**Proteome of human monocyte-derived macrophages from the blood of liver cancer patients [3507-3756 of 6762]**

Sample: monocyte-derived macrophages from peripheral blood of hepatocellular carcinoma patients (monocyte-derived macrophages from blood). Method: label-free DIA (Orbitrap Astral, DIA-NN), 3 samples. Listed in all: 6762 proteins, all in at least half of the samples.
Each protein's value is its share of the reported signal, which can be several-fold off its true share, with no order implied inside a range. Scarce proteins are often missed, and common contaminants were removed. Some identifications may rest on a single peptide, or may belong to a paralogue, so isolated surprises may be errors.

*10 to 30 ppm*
A0A8I5KWQ7 (FERM domain-containing protein); A0A8V8TQA6 (Cyclin-dependent kinase-like 3); ABCC3 (ATP-binding cassette sub-family C member 3) [O15438]; ABHD14A-ACY1 (N-acyl-aliphatic-L-amino acid amidohydrolase) [A0A1B0GW23]; ACACA (Acetyl-CoA carboxylase 1) [Q13085]; ACAP2 (Arf-GAP with coiled-coil, ANK repeat and PH domain-containing protein 2) [Q15057]; ADO (2-aminoethanethiol dioxygenase) [Q96SZ5]; AGO2 (Protein argonaute-2) [Q9UKV8]; AGPAT1 (1-acyl-sn-glycerol-3-phosphate acyltransferase alpha) [Q99943]; ALG13 (UDP-N-acetylglucosamine transferase subunit ALG13) [A0A096LP10]; ANKFY1 (Rabankyrin-5) [Q9P2R3]; ANKRD44 (Serine/threonine-protein phosphatase 6 regulatory ankyrin repeat subunit B) [Q8N8A2]; AP3M1 (AP-3 complex subunit mu-1) [Q9Y2T2]; AP3S1 (AP-3 complex subunit sigma-1) [Q92572]; AQR (RNA helicase aquarius) [O60306]; ARB2A (Cotranscriptional regulator ARB2A) [Q8WUF8]; ARFIP1 (Arfaptin-1) [P53367]; ARHGAP4 (Rho GTPase-activating protein 4) [P98171]; ARL2 (ADP-ribosylation factor-like protein 2) [P36404]; ARMCX3 (Armadillo repeat-containing X-linked protein 3) [Q9UH62]; ASAP1 (Arf-GAP with SH3 domain, ANK repeat and PH domain-containing protein 1) [Q9ULH1].
ATP2B2 (Plasma membrane calcium-transporting ATPase 2) [Q01814]; ATRX (Transcriptional regulator ATRX) [P46100]; BABAM2 (BRISC and BRCA1-A complex member 2) [Q9NXR7]; BCKDHB (2-oxoisovalerate dehydrogenase subunit beta, mitochondrial) [P21953]; BCL7A (B-cell CLL/lymphoma 7 protein family member A) [Q4VC05]; BCL7B (B-cell CLL/lymphoma 7 protein family member B) [Q9BQE9]; BCS1L (Mitochondrial chaperone BCS1) [Q9Y276]; BET1L (BET1-like protein) [Q9NYM9]; BRK1 (Protein BRICK1) [Q8WUW1]; BST1 (ADP-ribosyl cyclase/cyclic ADP-ribose hydrolase 2) [Q10588]; BTAF1 (TATA-binding protein-associated factor 172) [O14981]; CARHSP1 (Calcium-regulated heat-stable protein 1) [Q9Y2V2]; CASP1 (Caspase-1) [P29466]; CASS4 (Cas scaffolding protein family member 4) [Q9NQ75]; CCDC115 (Coiled-coil domain containing 115) [F8WCZ3]; CCDC83 (Coiled-coil domain-containing protein 83) [Q8IWF9]; CD74 (HLA class II histocompatibility antigen gamma chain) [P04233]; CDC123 (Translation initiation factor eIF2 assembly protein) [O75794]; CDC16 (Cell division cycle protein 16 homolog) [Q13042]; CDC73 (Parafibromin) [Q6P1J9]; CDKN2C (Cyclin-dependent kinase 4 inhibitor C) [P42773].
CDS2 (Phosphatidate cytidylyltransferase 2) [O95674]; CEMIP (Cell migration-inducing and hyaluronan-binding protein) [Q8WUJ3]; CERS6 (Ceramide synthase 6) [Q6ZMG9]; CHCHD5 (Coiled-coil-helix-coiled-coil-helix domain-containing protein 5) [Q9BSY4]; CHD2 (Chromodomain-helicase-DNA-binding protein 2) [O14647]; CHMP3 (Charged multivesicular body protein 3) [Q9Y3E7]; CHORDC1 (Cysteine and histidine-rich domain-containing protein 1) [Q9UHD1]; CHSY3 (Chondroitin sulfate synthase 3) [Q70JA7]; CKAP5 (Cytoskeleton-associated protein 5) [Q14008]; CORO2B (Coronin-2B) [Q9UQ03]; COX8A (Cytochrome c oxidase subunit 8A, mitochondrial) [P10176]; CSNK1A1L (Casein kinase I isoform alpha-like) [Q8N752]; CTAGE1 (cTAGE family member 2) [Q96RT6]; CTCF (Transcriptional repressor CTCF) [P49711]; CTTN (Src substrate cortactin) [Q14247]; CUL4A (Cullin-4A) [Q13619]; CUX1 (Protein CASP) [Q13948]; CWC15 (Spliceosome-associated protein CWC15 homolog) [Q9P013]; DBR1 (Lariat debranching enzyme) [Q9UK59]; DCAKD (Dephospho-CoA kinase domain-containing protein) [Q8WVC6]; DCUN1D1 (DCN1-like protein 1) [Q96GG9].
DDAH2 (Putative hydrolase DDAH2) [O95865]; DENND10 (DENN domain-containing protein 10) [Q8TCE6]; DGAT1 (Diacylglycerol O-acyltransferase 1) [O75907]; DHRS1 (Dehydrogenase/reductase SDR family member 1) [Q96LJ7]; DHRS7B (Dehydrogenase/reductase SDR family member 7B) [Q6IAN0]; DHX38 (Pre-mRNA-splicing factor ATP-dependent RNA helicase PRP16) [Q92620]; DHX8 (ATP-dependent RNA helicase DHX8) [Q14562]; DIAPH2 (Protein diaphanous homolog 2) [O60879]; DNAJB12 (DnaJ homolog subfamily B member 12) [Q9NXW2]; DNAJB14 (DnaJ homolog subfamily B member 14) [Q8TBM8]; DNAJB6 (DnaJ heat shock protein family (Hsp40) member B6) [A0A0J9YX62]; DNAJC13 (DnaJ homolog subfamily C member 13) [O75165]; DNPEP (Aspartyl aminopeptidase) [Q9ULA0]; DNTTIP1 (Deoxynucleotidyltransferase terminal-interacting protein 1) [Q9H147]; ECI2 (Enoyl-CoA delta isomerase 2) [O75521]; ELOA (Elongin-A) [Q14241]; ETV6 (Transcription factor ETV6) [P41212]; FAM20B (Glycosaminoglycan xylosylkinase) [O75063]; FAM50A (Protein FAM50A) [Q14320]; FLAD1 (FAD synthase) [Q8NFF5]; FUT8 (Alpha-(1,6)-fucosyltransferase) [Q9BYC5].
GALK2 (Galactokinase 2) [H0YLL8]; GALT (Galactose-1-phosphate uridylyltransferase) [P07902]; GBE1 (1,4-alpha-glucan-branching enzyme) [Q04446]; GID8 (Glucose-induced degradation protein 8 homolog) [Q9NWU2]; GNA11 (Guanine nucleotide-binding protein subunit alpha-11) [P29992]; GNG7 (Guanine nucleotide-binding protein G(I)/G(S)/G(O) subunit gamma-7) [O60262]; GOLGA4 (Golgin A4) [A0A8V8TQI6]; GON7 (EKC/KEOPS complex subunit GON7) [Q9BXV9]; GPAT3 (Glycerol-3-phosphate acyltransferase 3) [Q53EU6]; GTF2A1 (Transcription initiation factor IIA subunit 1) [P52655]; GTF2A1L (TFIIA-alpha and beta-like factor) [Q9UNN4]; H1-2 (Histone H1.2) [P16403]; HACD2 (Very-long-chain (3R)-3-hydroxyacyl-CoA dehydratase 2) [Q6Y1H2]; HCK (Tyrosine-protein kinase HCK) [P08631]; HSD3B7 (3 beta-hydroxysteroid dehydrogenase type 7) [Q9H2F3]; IFT25 (Intraflagellar transport protein 25 homolog) [Q9Y547]; ILKAP (Integrin-linked kinase-associated serine/threonine phosphatase 2C) [Q9H0C8]; INTS10 (Integrator complex subunit 10) [Q9NVR2]; INTS11 (Integrator complex subunit 11) [Q5TA45]; INTS13 (Integrator complex subunit 13) [Q9NVM9]; INTS5 (Integrator complex subunit 5) [Q6P9B9].
KDM3B (Lysine-specific demethylase 3B) [Q7LBC6]; KIAA2013 (Uncharacterized protein KIAA2013) [Q8IYS2]; KIF1B (Kinesin family member 1B) [Q4R9M9]; KIF2C (Kinesin-like protein KIF2C) [Q99661]; KLC1 (Kinesin light chain) [G3V3H3]; LARP4B (La-related protein 4B) [Q92615]; LARP7 (La-related protein 7) [Q4G0J3]; LENG8 (Leukocyte receptor cluster member 8) [Q96PV6]; LETMD1 (LETM1 domain-containing protein 1) [Q6P1Q0]; LHX1 (LIM/homeobox protein Lhx1) [P48742]; LMBRD2 (G-protein coupled receptor-associated protein LMBRD2) [Q68DH5]; LNPK (Endoplasmic reticulum junction formation protein lunapark) [Q9C0E8]; LRRC40 (Leucine-rich repeat-containing protein 40) [Q9H9A6]; LUC7L (Putative RNA-binding protein Luc7-like 1) [Q9NQ29]; MACO1 (Macoilin) [Q8N5G2]; MAN1C1 (Mannosyl-oligosaccharide 1,2-alpha-mannosidase IC) [Q9NR34]; MANBA (Beta-mannosidase) [O00462]; MAPKAPK2 (MAP kinase-activated protein kinase 2) [P49137]; MAVS (Mitochondrial antiviral-signaling protein) [Q7Z434]; MBD2 (Methyl-CpG-binding domain protein 2) [Q9UBB5]; MCM9 (DNA helicase MCM9) [Q9NXL9].
MCTS1 (Malignant T-cell-amplified sequence 1) [Q9ULC4]; MEAF6 (Chromatin modification-related protein MEAF6) [Q9HAF1]; MIEF1 (Mitochondrial ribosome and complex I assembly factor AltMIEF1) [L0R8F8]; MNT (Max-binding protein MNT) [Q99583]; MOB1A (MOB kinase activator 1A) [Q9H8S9]; MORF4L1 (Mortality factor 4 like 1) [B3KTM8]; MPV17L2 (Mpv17-like protein 2) [Q567V2]; MRPL27 (Large ribosomal subunit protein bL27m) [Q9P0M9]; MRPL51 (Large ribosomal subunit protein mL51) [Q4U2R6]; MRPL55 (Large ribosomal subunit protein mL55) [Q7Z7F7]; MRPS12 (Small ribosomal subunit protein uS12m) [O15235]; MRPS14 (Small ribosomal subunit protein uS14m) [O60783]; MRPS18C (Small ribosomal subunit protein bS18m) [Q9Y3D5]; NAA50 (N-alpha-acetyltransferase 50) [Q9GZZ1]; NCBP3 (Nuclear cap-binding protein subunit 3) [Q53F19]; NCK1 (SH2/SH3 adapter protein NCK1) [P16333]; NCS1 (Neuronal calcium sensor 1) [P62166]; NDC1 (Nucleoporin NDC1) [Q9BTX1]; NDRG1 (Protein NDRG1) [Q92597]; NDST1 (Bifunctional heparan sulfate N-deacetylase/N-sulfotransferase 1) [P52848]; NELFB (Negative elongation factor B) [A0A5H1ZRP4].
NELFCD (Negative elongation factor C/D) [Q8IXH7]; NLRX1 (NLR family member X1) [Q86UT6]; NMNAT1 (Nicotinamide/nicotinic acid mononucleotide adenylyltransferase 1) [Q9HAN9]; NOL8 (Nucleolar protein 8) [Q76FK4]; NR3C1 (Glucocorticoid receptor) [P04150]; NRDC (Nardilysin) [O43847]; NSMCE1 (Non-structural maintenance of chromosomes element 1 homolog) [Q8WV22]; NSRP1 (Nuclear speckle splicing regulatory protein 1) [Q9H0G5]; NUP188 (Nucleoporin NUP188) [Q5SRE5]; NUP42 (Nucleoporin NUP42) [O15504]; OGA (Protein O-GlcNAcase) [O60502]; OPLAH (5-oxoprolinase) [O14841]; ORMDL2 (ORM1-like protein 2) [Q53FV1]; OTULIN (Ubiquitin thioesterase otulin) [Q96BN8]; PAIP2 (Polyadenylate-binding protein-interacting protein 2) [Q9BPZ3]; PDLIM1 (PDZ and LIM domain protein 1) [O00151]; PDS5B (Sister chromatid cohesion protein PDS5 homolog B) [Q9NTI5]; PIK3C3 (Phosphatidylinositol 3-kinase catalytic subunit type 3) [Q8NEB9]; PIP4K2A (Phosphatidylinositol 5-phosphate 4-kinase type-2 alpha) [P48426]; PMM2 (Phosphomannomutase 2) [O15305]; PNKD (Probable thioesterase PNKD) [Q8N490].
POGLUT1 (Protein O-glucosyltransferase 1) [Q8NBL1]; POGZ (Pogo transposable element with ZNF domain) [Q7Z3K3]; POLR1E (DNA-directed RNA polymerase I subunit RPA49) [Q9GZS1]; POLR1F (DNA-directed RNA polymerase I subunit RPA43) [Q3B726]; POLR2I (DNA-directed RNA polymerase II subunit RPB9) [P36954]; PON2 (Paraoxonase) [A0A0J9YXF2]; PPFIBP1 (Liprin-beta-1) [Q86W92]; PPHLN1 (Periphilin-1) [Q8NEY8]; PPP4R2 (Serine/threonine-protein phosphatase 4 regulatory subunit 2) [Q9NY27]; PQBP1 (Polyglutamine-binding protein 1) [O60828]; PRMT3 (Protein arginine N-methyltransferase 3) [O60678]; PRPF39 (Pre-mRNA-processing factor 39) [Q86UA1]; PSMD5 (26S proteasome non-ATPase regulatory subunit 5) [Q16401]; PTPN11 (Tyrosine-protein phosphatase non-receptor type 11) [Q06124]; PTPRA (Receptor-type tyrosine-protein phosphatase alpha) [P18433]; PXN (Paxillin) [F5GZ78]; QPCTL (Glutaminyl-peptide cyclotransferase-like protein) [Q9NXS2]; QSOX1 (Sulfhydryl oxidase 1) [O00391]; RAB39A (Ras-related protein Rab-39A) [Q14964]; RAB3GAP1 (Rab3 GTPase-activating protein catalytic subunit) [A0A8J9AUI2]; RABGAP1L (RAB GTPase activating protein 1 like) [A0A804HKD7].
RBM4B (RNA-binding protein 4B) [Q9BQ04]; RCL1 (RNA 3'-terminal phosphate cyclase-like protein) [Q9Y2P8]; REEP3 (Receptor expression-enhancing protein 3) [Q6NUK4]; RELA (Transcription factor p65) [Q04206]; RETREG3 (Reticulophagy regulator 3) [Q86VR2]; RGS10 (Regulator of G-protein signaling 10) [O43665]; RLF (Zinc finger protein Rlf) [Q13129]; RNF113A (E3 ubiquitin-protein ligase RNF113A) [O15541]; RNF13 (E3 ubiquitin-protein ligase RNF13) [O43567]; RNF17 (RING finger protein 17) [Q9BXT8]; RNF40 (E3 ubiquitin-protein ligase BRE1B) [O75150]; RPP30 (Ribonuclease P protein subunit p30) [P78346]; RPS6KA2 (non-specific serine/threonine protein kinase) [A0AAQ5BI00]; RYR3 (Ryanodine receptor 3) [Q15413]; S100A16 (Protein S100-A16) [Q96FQ6]; SBDS (Ribosome maturation protein SBDS) [Q9Y3A5]; SEC14L2 (SEC14-like protein 2) [O76054]; SEMA7A (Semaphorin-7A) [O75326]; SERPINB8 (Serpin B8) [P50452]; SERPINF1 (Pigment epithelium-derived factor) [P36955]; SEZ6L2 (Seizure related 6 homolog like 2) [A0A087WYL5].
SH3GLB2 (Endophilin-B2) [Q9NR46]; SIPA1 (Signal-induced proliferation-associated protein 1) [Q96FS4]; SIRT2 (NAD-dependent protein deacetylase sirtuin-2) [Q8IXJ6]; SLC38A10 (Solute carrier family 38 member 10) [Q9HBR0]; SLC43A3 (Equilibrative nucleobase transporter 1) [Q8NBI5]; SLC7A5 (Large neutral amino acids transporter small subunit 1) [Q01650]; SLCO2B1 (Solute carrier organic anion transporter family member 2B1) [O94956]; SNIP1 (Smad nuclear-interacting protein 1) [Q8TAD8]; SOAT1 (Sterol O-acyltransferase 1) [P35610]; SWAP70 (Switch-associated protein 70) [Q9UH65]; TAMM41 (Phosphatidate cytidylyltransferase, mitochondrial) [Q96BW9]; TBC1D13 (TBC1 domain family member 13) [Q9NVG8]; TBC1D8 (TBC1 domain family member 8) [O95759]; TBC1D9B (TBC1 domain family member 9B) [Q66K14]; TCEA1 (Transcription elongation factor A protein 1) [P23193]; TEX2 (Testis-expressed protein 2) [Q8IWB9]; TMEM256 (Transmembrane protein 256) [Q8N2U0]; TMF1 (TATA element modulatory factor) [P82094]; TMOD1 (Tropomodulin-1) [P28289]; TMTC3 (Protein O-mannosyl-transferase TMTC3) [Q6ZXV5]; TPM1 (Tropomyosin 1) [A0AAQ5BH79].
TRIM33 (E3 ubiquitin-protein ligase TRIM33) [Q9UPN9]; TRIM65 (E3 ubiquitin-protein ligase TRIM65) [Q6PJ69]; TRUB2 (Pseudouridylate synthase TRUB2, mitochondrial) [O95900]; TSC22D2 (TSC22 domain family protein 2) [O75157]; TTC13 (Tetratricopeptide repeat protein 13) [Q8NBP0]; TTC19 (Tetratricopeptide repeat protein 19, mitochondrial) [Q6DKK2]; TXNL4A (Thioredoxin-like protein 4A) [P83876]; UBA5 (UFM1-activating enzyme) [C9J0F6]; UBE4A (Ubiquitin conjugation factor E4 A) [Q14139]; UBR5 (E3 ubiquitin-protein ligase UBR5) [O95071]; VPS28 (Vacuolar protein sorting-associated protein 28 homolog) [Q9UK41]; WARS2 (Tryptophan--tRNA ligase, mitochondrial) [Q9UGM6]; WDR82 (WD repeat-containing protein 82) [Q6UXN9]; WNK1 (Serine/threonine-protein kinase WNK1) [Q9H4A3]; XAB2 (Pre-mRNA-splicing factor SYF1) [Q9HCS7]; YIF1A (Protein YIF1A) [O95070]; YTHDF2 (YTH domain-containing family protein 2) [Q9Y5A9]; ZNF398 (Zinc finger protein 398) [Q8TD17]; ZPR1 (Zinc finger protein ZPR1) [O75312].